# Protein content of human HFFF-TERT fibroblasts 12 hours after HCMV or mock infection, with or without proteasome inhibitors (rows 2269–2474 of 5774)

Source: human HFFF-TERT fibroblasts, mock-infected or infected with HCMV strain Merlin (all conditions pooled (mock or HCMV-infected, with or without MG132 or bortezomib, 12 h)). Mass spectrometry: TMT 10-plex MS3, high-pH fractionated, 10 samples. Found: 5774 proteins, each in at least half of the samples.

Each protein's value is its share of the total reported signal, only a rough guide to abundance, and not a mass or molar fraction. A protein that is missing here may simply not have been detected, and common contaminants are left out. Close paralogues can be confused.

La-related protein 7 (LARP7) [Q4G0J3]: 100 ppm; Uncharacterized protein C1orf198 (C1orf198) [Q9H425]: 100 ppm; Upstream-binding protein 1 (UBP1) [Q9NZI7]: 100 ppm; [F-actin]-monooxygenase MICAL3 (MICAL3) [Q7RTP6]: 100 ppm; Alpha-globin transcription factor CP2 (TFCP2) [Q12800]: 100 ppm; Neurochondrin (NCDN) [Q9UBB6]: 100 ppm; Large ribosomal subunit protein uL4m (MRPL4) [Q9BYD3]: 100 ppm; Girdin (CCDC88A) [Q3V6T2]: 100 ppm; Serine/threonine-protein phosphatase 1 regulatory subunit 10 (PPP1R10) [Q96QC0]: 100 ppm; Centromere/kinetochore protein zw10 homolog (ZW10) [O43264]: 100 ppm; Histone deacetylase complex subunit SAP18 (SAP18) [O00422]: 100 ppm; PX domain-containing protein kinase-like protein (PXK) [Q7Z7A4]: 100 ppm; DNA-directed RNA polymerase I subunit RPA2 (POLR1B) [Q9H9Y6]: 100 ppm; Serine/arginine-rich splicing factor 7 (SRSF7) [Q16629]: 100 ppm; Zinc finger CCCH domain-containing protein 7A (ZC3H7A) [Q8IWR0]: 100 ppm; Death-inducer obliterator 1 (DIDO1) [Q9BTC0]: 100 ppm; Protein TASOR 2 (TASOR2) [Q5VWN6]: 100 ppm; Transformer-2 protein homolog beta (TRA2B) [P62995]: 100 ppm; Nuclear factor 1 X-type (NFIX) [Q14938]: 100 ppm; Sideroflexin-3 (SFXN3) [Q9BWM7]: 100 ppm; NAD(+) hydrolase SARM1 (SARM1) [Q6SZW1]: 100 ppm; NADH dehydrogenase [ubiquinone] iron-sulfur protein 7, mitochondrial (NDUFS7) [O75251]: 100 ppm; Cytosolic purine 5'-nucleotidase (NT5C2) [P49902]: 100 ppm; Ketosamine-3-kinase (FN3KRP) [Q9HA64]: 99 ppm; Conserved oligomeric Golgi complex subunit 6 (COG6) [Q9Y2V7]: 99 ppm; Phosphatidylinositol 4-phosphate 3-kinase C2 domain-containing subunit alpha (PIK3C2A) [O00443]: 99 ppm; General transcription factor IIH subunit 1 (GTF2H1) [P32780]: 99 ppm; Signal recognition particle 14 kDa protein (SRP14) [P37108]: 99 ppm; Carnitine O-palmitoyltransferase 1, liver isoform (CPT1A) [P50416]: 99 ppm.
Guanine nucleotide-binding protein subunit beta-4 (GNB4) [Q9HAV0]: 99 ppm; Protein S100-A13 (S100A13) [Q99584]: 99 ppm; Large ribosomal subunit protein mL64 (GADD45GIP1) [Q8TAE8]: 99 ppm; U6 snRNA-associated Sm-like protein LSm1 (LSM1) [O15116]: 99 ppm; Reversion-inducing cysteine-rich protein with Kazal motifs (RECK) [O95980]: 99 ppm; Cytosolic Fe-S cluster assembly factor NUBP1 (NUBP1) [P53384]: 99 ppm; Large ribosomal subunit protein bL21m (MRPL21) [Q7Z2W9]: 99 ppm; Translin (TSN) [Q15631]: 99 ppm; Procathepsin L (CTSL) [P07711]: 99 ppm; RRP12-like protein (RRP12) [Q5JTH9]: 99 ppm; Lysosomal acid lipase/cholesteryl ester hydrolase (LIPA) [P38571]: 99 ppm; Actin-binding protein WASF3 (WASF3) [Q9UPY6]: 99 ppm; ADP-ribosylation factor GTPase-activating protein 3 (ARFGAP3) [Q9NP61]: 99 ppm; PH-interacting protein (PHIP) [Q8WWQ0]: 99 ppm; Centrosomal protein of 170 kDa protein B (CEP170B) [Q9Y4F5]: 98 ppm; Putative hydrolase DDAH2 (DDAH2) [O95865]: 98 ppm; AT-rich interactive domain-containing protein 1A (ARID1A) [O14497]: 98 ppm; DNA-directed RNA polymerase II subunit RPB4 (POLR2D) [O15514]: 98 ppm; Kinetochore protein NDC80 homolog (NDC80) [O14777]: 98 ppm; GDP-fucose protein O-fucosyltransferase 1 (POFUT1) [Q9H488]: 98 ppm; Receptor-interacting serine/threonine-protein kinase 2 (RIPK2) [O43353]: 98 ppm; Focal adhesion kinase 1 (PTK2) [Q05397]: 98 ppm; TOX high mobility group box family member 4 (TOX4) [O94842]: 98 ppm; Beta-hexosaminidase subunit alpha (HEXA) [P06865]: 98 ppm; ADP-ribose pyrophosphatase, mitochondrial (NUDT9) [Q9BW91]: 98 ppm; Exosome complex component RRP46 (EXOSC5) [Q9NQT4]: 97 ppm; Heterogeneous nuclear ribonucleoprotein H2 (HNRNPH2) [P55795]: 97 ppm; Spermatogenesis-associated serine-rich protein 2 (SPATS2) [Q86XZ4]: 97 ppm; Nuclear receptor coactivator 4 (NCOA4) [Q13772]: 97 ppm.
Plexin-D1 (PLXND1) [Q9Y4D7]: 97 ppm; Cytochrome b-c1 complex subunit 7 (UQCRB) [P14927]: 97 ppm; Histone-binding protein RBBP4 (RBBP4) [Q09028]: 97 ppm; Protein MTSS 2 (MTSS2) [Q765P7]: 97 ppm; COMM domain-containing protein 7 (COMMD7) [Q86VX2]: 97 ppm; Integrator complex subunit 7 (INTS7) [Q9NVH2]: 97 ppm; Glycerol kinase (GK) [P32189]: 97 ppm; Alpha-N-acetylgalactosaminidase (NAGA) [P17050]: 97 ppm; Acyl-CoA (8-3)-desaturase (FADS1) [O60427]: 97 ppm; GDP-L-fucose synthase (GFUS) [Q13630]: 97 ppm; Reticulocalbin-3 (RCN3) [Q96D15]: 97 ppm; Abl interactor 1 (ABI1) [Q8IZP0]: 97 ppm; Divergent protein kinase domain 2A (DIPK2A) [Q8NDZ4]: 97 ppm; E3 ubiquitin-protein ligase ZNF598 (ZNF598) [Q86UK7]: 96 ppm; Cytochrome c oxidase subunit 5A, mitochondrial (COX5A) [P20674]: 96 ppm; Disks large-associated protein 4 (DLGAP4) [Q9Y2H0]: 96 ppm; UBX domain-containing protein 1 (UBXN1) [Q04323]: 96 ppm; Syntaxin-18 (STX18) [Q9P2W9]: 96 ppm; Probable ATP-dependent RNA helicase DDX52 (DDX52) [Q9Y2R4]: 96 ppm; Activating signal cointegrator 1 (TRIP4) [Q15650]: 96 ppm; Spermatogenesis-defective protein 39 homolog (VIPAS39) [Q9H9C1]: 96 ppm; Aflatoxin B1 aldehyde reductase member 2 (AKR7A2) [O43488]: 96 ppm; Ras-related protein Rab-3B (RAB3B) [P20337]: 96 ppm; Dolichyl-phosphate beta-glucosyltransferase (ALG5) [Q9Y673]: 96 ppm; Antiviral innate immune response receptor RIG-I (RIGI) [O95786]: 96 ppm; Nucleolar GTP-binding protein 2 (GNL2) [Q13823]: 96 ppm; Nuclear receptor corepressor 2 (NCOR2) [Q9Y618]: 95 ppm; Aldo-keto reductase family 1 member C1 (AKR1C1) [Q04828]: 95 ppm; Nucleolar complex protein 2 homolog (NOC2L) [Q9Y3T9]: 95 ppm.
Translin-associated protein X (TSNAX) [Q99598]: 95 ppm; Peptidyl-prolyl cis-trans isomerase E (PPIE) [Q9UNP9]: 95 ppm; Protein farnesyltransferase/geranylgeranyltransferase type-1 subunit alpha (FNTA) [P49354]: 95 ppm; F-BAR domain only protein 2 (FCHO2) [Q0JRZ9]: 95 ppm; CB1 cannabinoid receptor-interacting protein 1 (CNRIP1) [Q96F85]: 95 ppm; Serine protease FAM111A (FAM111A) [Q96PZ2]: 95 ppm; Eukaryotic elongation factor 2 kinase (EEF2K) [O00418]: 95 ppm; Glycosyltransferase 8 domain-containing protein 2 (GLT8D2) [Q9H1C3]: 95 ppm; Large ribosomal subunit protein uL24 (RPL26) [P61254]: 95 ppm; StAR-related lipid transfer protein 13 (STARD13) [Q9Y3M8]: 95 ppm; N-acetylgalactosamine kinase (GALK2) [Q01415]: 95 ppm; Cell growth-regulating nucleolar protein (LYAR) [Q9NX58]: 95 ppm; Vacuolar protein sorting-associated protein VTA1 homolog (VTA1) [Q9NP79]: 95 ppm; Kinesin-like protein KIF3B (KIF3B) [O15066]: 95 ppm; Beclin-1 (BECN1) [Q14457]: 95 ppm; Ribosomal protein S6 kinase alpha-3 (RPS6KA3) [P51812]: 95 ppm; ERI1 exoribonuclease 3 (ERI3) [O43414]: 95 ppm; Mediator of RNA polymerase II transcription subunit 12 (MED12) [Q93074]: 95 ppm; ATP synthase peripheral stalk subunit b, mitochondrial (ATP5PB) [P24539]: 94 ppm; Biorientation of chromosomes in cell division protein 1-like 1 (BOD1L1) [Q8NFC6]: 94 ppm; Pseudouridylate synthase 7 homolog (PUS7) [Q96PZ0]: 94 ppm; Actin-related protein 10 (ACTR10) [Q9NZ32]: 94 ppm; Ubiquitin-conjugating enzyme E2 K (UBE2K) [P61086]: 94 ppm; Brefeldin A-inhibited guanine nucleotide-exchange protein 2 (ARFGEF2) [Q9Y6D5]: 94 ppm; Synaptosomal-associated protein 29 (SNAP29) [O95721]: 94 ppm; A-kinase anchor protein 8-like (AKAP8L) [Q9ULX6]: 94 ppm; Telomeric repeat-binding factor 2 (TERF2) [Q15554]: 94 ppm; Pirin (PIR) [O00625]: 94 ppm; Chromodomain-helicase-DNA-binding protein 6 (CHD6) [Q8TD26]: 94 ppm.
Diphthine methyl ester synthase (DPH5) [Q9H2P9]: 94 ppm; E3 ubiquitin-protein ligase Itchy homolog (ITCH) [Q96J02]: 94 ppm; Chromodomain-helicase-DNA-binding protein 1-like (CHD1L) [Q86WJ1]: 94 ppm; Integrator complex subunit 6 (INTS6) [Q9UL03]: 94 ppm; Dual specificity protein phosphatase 1 (DUSP1) [P28562]: 94 ppm; Short/branched chain specific acyl-CoA dehydrogenase, mitochondrial (ACADSB) [P45954]: 94 ppm; Oxysterol-binding protein-related protein 1 (OSBPL1A) [Q9BXW6]: 94 ppm; Probable glutathione peroxidase 8 (GPX8) [Q8TED1]: 94 ppm; Cysteine desulfurase (NFS1) [Q9Y697]: 94 ppm; UBX domain-containing protein 4 (UBXN4) [Q92575]: 94 ppm; Collagen alpha-2(IV) chain (COL4A2) [P08572]: 93 ppm; Vacuolar protein sorting-associated protein 26A (VPS26A) [O75436]: 93 ppm; Trafficking protein particle complex subunit 4 (TRAPPC4) [Q9Y296]: 93 ppm; Cleavage and polyadenylation specificity factor subunit 2 (CPSF2) [Q9P2I0]: 93 ppm; Na(+)/H(+) exchange regulatory cofactor NHE-RF1 (NHERF1) [O14745]: 93 ppm; Putative RNA-binding protein Luc7-like 1 (LUC7L) [Q9NQ29]: 93 ppm; Protein CIP2A (CIP2A) [Q8TCG1]: 93 ppm; 2'-5'-oligoadenylate synthase 2 (OAS2) [P29728]: 93 ppm; Methyl-CpG-binding protein 2 (MECP2) [P51608]: 93 ppm; Inositol polyphosphate 1-phosphatase (INPP1) [P49441]: 93 ppm; Large ribosomal subunit protein uL24m (MRPL24) [Q96A35]: 93 ppm; Ras-related protein Rab-35 (RAB35) [Q15286]: 93 ppm; Deoxyuridine 5'-triphosphate nucleotidohydrolase, mitochondrial (DUT) [P33316]: 93 ppm; Small ribosomal subunit protein eS25 (RPS25) [P62851]: 93 ppm; RNA polymerase II subunit A C-terminal domain phosphatase SSU72 (SSU72) [Q9NP77]: 93 ppm; MKI67 FHA domain-interacting nucleolar phosphoprotein (NIFK) [Q9BYG3]: 93 ppm; Tyrosine-protein kinase CSK (CSK) [P41240]: 93 ppm; BLOC-2 complex member HPS3 (HPS3) [Q969F9]: 93 ppm; Retrotransposon Gag-like protein 8C (RTL8C) [A6ZKI3]: 93 ppm.
Membrane-associated progesterone receptor component 1 (PGRMC1) [O00264]: 92 ppm; Adenosine 5'-monophosphoramidase HINT1 (HINT1) [P49773]: 92 ppm; AP-1 complex subunit gamma-1 (AP1G1) [O43747]: 92 ppm; Calmodulin-regulated spectrin-associated protein 2 (CAMSAP2) [Q08AD1]: 92 ppm; Protein FAM98A (FAM98A) [Q8NCA5]: 92 ppm; NADH dehydrogenase [ubiquinone] 1 alpha subcomplex assembly factor 4 (NDUFAF4) [Q9P032]: 92 ppm; Mannosyl-oligosaccharide glucosidase (MOGS) [Q13724]: 92 ppm; tRNA-splicing endonuclease subunit Sen34 (TSEN34) [Q9BSV6]: 92 ppm; LanC-like protein 2 (LANCL2) [Q9NS86]: 92 ppm; Argininosuccinate synthase (ASS1) [P00966]: 92 ppm; Hepatocyte growth factor-regulated tyrosine kinase substrate (HGS) [O14964]: 92 ppm; Leiomodin-1 (LMOD1) [P29536]: 92 ppm; Torsin-1A-interacting protein 1 (TOR1AIP1) [Q5JTV8]: 91 ppm; AT-rich interactive domain-containing protein 4B (ARID4B) [Q4LE39]: 91 ppm; Cytochrome c1, heme protein, mitochondrial (CYC1) [P08574]: 91 ppm; Complement C4-B (C4B) [P0C0L5]: 91 ppm; Volume-regulated anion channel subunit LRRC8C (LRRC8C) [Q8TDW0]: 91 ppm; DNA-directed RNA polymerase III subunit RPC1 (POLR3A) [O14802]: 91 ppm; ADP-ribosylation factor 1 (ARF1) [P84077]: 91 ppm; m7GpppX diphosphatase (DCPS) [Q96C86]: 91 ppm; Phosphoserine phosphatase (PSPH) [P78330]: 91 ppm; Importin subunit alpha-7 (KPNA6) [O60684]: 91 ppm; THO complex subunit 2 (THOC2) [Q8NI27]: 91 ppm; CDGSH iron-sulfur domain-containing protein 2 (CISD2) [Q8N5K1]: 91 ppm; Tetratricopeptide repeat protein 1 (TTC1) [Q99614]: 91 ppm; WD repeat and HMG-box DNA-binding protein 1 (WDHD1) [O75717]: 91 ppm; Eukaryotic translation initiation factor 4E (EIF4E) [P06730]: 91 ppm; Transmembrane emp24 domain-containing protein 5 (TMED5) [Q9Y3A6]: 91 ppm; Charged multivesicular body protein 5 (CHMP5) [Q9NZZ3]: 91 ppm.
FH1/FH2 domain-containing protein 1 (FHOD1) [Q9Y613]: 91 ppm; Y-box-binding protein 3 (YBX3) [P16989]: 90 ppm; Rho GTPase-activating protein 24 (ARHGAP24) [Q8N264]: 90 ppm; Delta-1-pyrroline-5-carboxylate dehydrogenase, mitochondrial (ALDH4A1) [P30038]: 90 ppm; COP9 signalosome complex subunit 8 (COPS8) [Q99627]: 90 ppm; Ubiquitin-conjugating enzyme E2 Z (UBE2Z) [Q9H832]: 90 ppm; Membrane-associated progesterone receptor component 2 (PGRMC2) [O15173]: 90 ppm; Chemokine vCXCL1 (UL146) [F5HBX1] from Human cytomegalovirus: 90 ppm; Adenosylhomocysteinase 3 (AHCYL2) [Q96HN2]: 90 ppm; 60S ribosome subunit biogenesis protein NIP7 homolog (NIP7) [Q9Y221]: 90 ppm; Merlin (NF2) [P35240]: 90 ppm; tRNA (guanine(6)-N(2))-methyltransferase THUMP3 (THUMPD3) [Q9BV44]: 90 ppm; Receptor-type tyrosine-protein phosphatase kappa (PTPRK) [Q15262]: 90 ppm; Autophagy-related protein 16-1 (ATG16L1) [Q676U5]: 90 ppm; ATPase family AAA domain-containing protein 3A (ATAD3A) [Q9NVI7]: 90 ppm; 28 kDa heat- and acid-stable phosphoprotein (PDAP1) [Q13442]: 90 ppm; Endoplasmic reticulum lectin 1 (ERLEC1) [Q96DZ1]: 89 ppm; Nonsense-mediated mRNA decay factor SMG8 (SMG8) [Q8ND04]: 89 ppm; Proteasome activator complex subunit 4 (PSME4) [Q14997]: 89 ppm; Probable cytosolic iron-sulfur protein assembly protein CIAO1 (CIAO1) [O76071]: 89 ppm; D-dopachrome decarboxylase (DDT) [P30046]: 89 ppm; Protein PML (PML) [P29590]: 89 ppm; Plasminogen activator inhibitor 1 (SERPINE1) [P05121]: 89 ppm; DENN domain-containing protein 2B (DENND2B) [P78524]: 89 ppm; GTP-binding protein 10 (GTPBP10) [A4D1E9]: 89 ppm; Cytohesin-3 (CYTH3) [O43739]: 89 ppm; Pyruvate dehydrogenase E1 component subunit alpha, somatic form, mitochondrial (PDHA1) [P08559]: 89 ppm; Selenide, water dikinase 1 (SEPHS1) [P49903]: 89 ppm; Protein NipSnap homolog 1 (NIPSNAP1) [Q9BPW8]: 89 ppm.
Protein PRRC2A (PRRC2A) [P48634]: 89 ppm; Eukaryotic translation initiation factor 1A, X-chromosomal (EIF1AX) [P47813]: 89 ppm; Raftlin (RFTN1) [Q14699]: 89 ppm.